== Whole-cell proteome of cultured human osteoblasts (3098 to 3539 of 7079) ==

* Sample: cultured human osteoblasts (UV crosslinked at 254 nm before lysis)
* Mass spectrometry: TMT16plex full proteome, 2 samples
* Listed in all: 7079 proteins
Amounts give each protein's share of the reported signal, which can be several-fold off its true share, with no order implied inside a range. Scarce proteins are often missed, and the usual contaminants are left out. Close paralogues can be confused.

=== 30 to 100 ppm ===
* A0A087WZ62 Mannosyltransferase
* A0A096LPI6
* AATF
* ABHD14B
* ABI3BP
* ABRAXAS2
* ACBD5
* ADGRE5
* ADGRL2
* AGPAT1
* AGPAT3
* AKAP1
* AKAP10
* ALG1
* ALMS1
* ANAPC4
* ANKZF1
* AP4B1
* APAF1
* ARHGAP10
* ARID4B
* ARL2
* ARMH3
* ASF1A
* ATG2B
* ATL2
* ATP5PD
* ATP9A
* AUP1
* BAIAP2
* BASP1
* BCAP29
* BCL9L
* BRAT1
* BRD2
* BRF1
* BRIX1
* BTN2A1
* C2CD5
* CALCOCO1
* CAMK2G
* CAMKK2
* CAMSAP2
* CASK
* CASP1
* CCDC58
* CCDC86
* CDC42EP1
* CDC42EP4
* CDIPT
* CENPC
* CEP131
* CEP43
* CGGBP1
* CHD3
* CHID1
* CHPF
* CISD2
* CLEC16A
* CLNS1A
* CNOT2
* COA3
* COX5A
* CPPED1
* CRYBG3
* CST3
* CTBP2
* CTSK
* CWC22
* CYP1B1
* DBR1
* DCAF7
* DCTN6
* DCXR
* DDA1
* DDAH2
* DDX19A
* DENR
* DFFA
* DGKA
* DHPS
* DHRS4
* DHX16
* DIP2A
* DLG5
* DNAAF5
* DNAJA3
* DNAJC25
* DPP8
* DRAP1
* DUS3L
* DYNLL1
* DYRK1A
* E9PCH4 Rap guanine nucleotide exchange factor 6
* E9PSI1
* EDC3
* EFHD1
* EHD3
* EI24
* ELMSAN1
* ELN
* EMG1
* EOGT
* EPB41
* EPN2
* ERCC1
* ERH
* ERI3
* ERMP1
* ESF1
* FADS2
* FAHD1
* FAHD2A
* FAIM
* FAR1
* FBXO3
* FCHSD1
* FIBP
* FLAD1
* FMNL3
* FOXK1
* FRG1
* FRMD6
* GALNT5
* GATAD2B
* GGA1
* GGPS1
* GLCE
* GLMN
* GLYR1
* GMPR2
* GOSR1
* GRK2
* GRN
* GRSF1
* GSDMD
* GSK3B
* GSPT2
* GTF2E2
* GTF2H1
* HAGH
* HDAC1
* HDGFRP3
* HEATR3
* HELLS
* HLA-DRA
* HMBS
* HMGCL
* HPDL
* HS2ST1
* HSD17B7
* HSPA12A
* HSPB7
* IFIT1
* IFT27
* IL6ST
* INPP5F
* INTS4
* IPO11
* IQGAP2
* IRS1
* ISG15
* ISOC1
* ISYNA1
* ITGA2
* ITGA6
* JAG1
* JAM3
* JCAD
* KAT2A
* KATNB1
* KCNMA1
* KCTD10
* KEAP1
* KGD4
* KIAA1143
* KIF1B
* KIN
* KLHL22
* KMT2A
* KRI1
* KRR1
* LDHAL6A
* LIG4
* LIMCH1
* LLGL1
* LRRC8A
* LSM12
* MAP2K4
* MAP2K7
* MBLAC2
* MDC1
* MED17
* MEPCE
* MFAP1
* MFF
* MGLL
* MICALL1
* MICOS13
* MKRN2
* MOB3A
* MPHOSPH10
* MRPL43
* MRPL9
* MRPS14
* MRPS18B
* MRPS5
* MRPS7
* MRPS9
* MRRF
* MTCH1
* MTHFD2
* MYL6B
* N4BP1
* NAB2
* NACA
* NADSYN1
* NAGA
* NCAPD3
* NDC1
* NDE1
* NDRG3
* NDUFA8
* NDUFB5
* NDUFB6
* NEK6
* NELFA
* NEU1
* NFIX
* NHERF2
* NLRP10
* NME2
* NME3
* NOC4L
* NOL6
* NOL7
* NOL8
* NOP16
* NRM
* NSD2
* NSUN4
* NT5C
* NTPCR
* NUP35
* NVL
* NXN
* OBSL1
* ORC2
* OSBPL11
* OSGEP
* OTULIN
* P0DN79 Cystathionine beta-synthase-like protein
* PAIP1
* PARG
* PARL
* PCCA
* PDE12
* PDP1
* PGM2L1
* PHF3
* PHF5A
* PHF6
* PIBF1
* PIK3R4
* PITHD1
* PLEKHA2
* PLEKHM2
* POLD3
* POLR3A
* PPAT
* PPIE
* PPP1CC
* PPP1R13L
* PPP1R8
* PPP2R3A
* PPP2R5A
* PPP2R5C
* PPP4R3A
* PPP6R1
* PQBP1
* PRC1
* PREPL
* PRKAB2
* PRPSAP2
* PRRC2B
* PRUNE2
* PSMD10
* PSMG1
* PSMG2
* PTP4A2
* PXDC1
* QKI
* QPRT
* QSOX1
* RAB22A
* RAB24
* RAB33B
* RAB4B
* RAB5B
* RABL3
* RALBP1
* RALGPS2
* RAVER1
* RBBP7
* RBM5
* RBM7
* RBM8A
* RBMXL1
* RBPJ
* REEP3
* RER1
* RFC1
* RIDA
* RIOK1
* RIOK2
* RIPK1
* RNPS1
* RPL7L1
* RPS28
* RPS6KA4
* RRM2
* SAP18
* SAP30BP
* SARNP
* SBF1
* SCD
* SCRN2
* SDF2
* SEC11A
* SEC14L1
* SEMA3C
* SEPHS1
* SEPT8
* SERINC3
* SHCBP1
* SIDT2
* SIK3
* SIPA1L3
* SKP1
* SLC25A19
* SLC25A46
* SLC25A6
* SLC44A1
* SLC6A6
* SLIT2
* SMAD3
* SMAP1
* SMARCB1
* SMARCE1
* SMG9
* SMNDC1
* SMURF2
* SNRNP40
* SNRPC
* SNRPD3
* SNX29
* SOAT1
* SORT1
* SP100
* SPAST
* SPATA20
* SPC25
* SPCS3
* SRI
* STAG1
* STAG2
* STAMBP
* STEAP3
* STK3
* STX18
* STX2
* SUGP1
* SUMO1
* SURF6
* TAF15
* TBC1D10B
* TBC1D20
* TBC1D7
* TBC1D8B
* TBCEL
* TBL1XR1
* TBL3
* TCEB1
* TDRD7
* TELO2
* TIGAR
* TIMM21
* TIMM23
* TIMP2
* TLK2
* TMEM192
* TMEM201
* TMEM59
* TMEM87A
* TMEM9B
* TNFAIP8
* TNRC6B
* TOR1A
* TP53RK
* TPBG
* TRAPPC4
* TRIM3
* TRIP13
* TRMT1
* TRMT1L
* TRPS1
* TRUB1
* TSC2
* TTC1
* TTC9C
* TUBB4B
* TUBG1
* TUSC3
* TUT7
* TVP23C-CDRT4
* UBR2
* UBR7
* UFM1
* USE1
* USP36
* VARS2
* VAV2
* VPS8
* WAC
* WDR26
* WDR4
* WDR45B
* WFS1
* WIPI2
* WWC2
* XIAP
* XPC
* XPNPEP3
* YBX3
* YEATS2
* YIF1A
* ZC3H18
* ZC3H7B
* ZCCHC8
* ZMYM4
* ZNF330
* ZPR1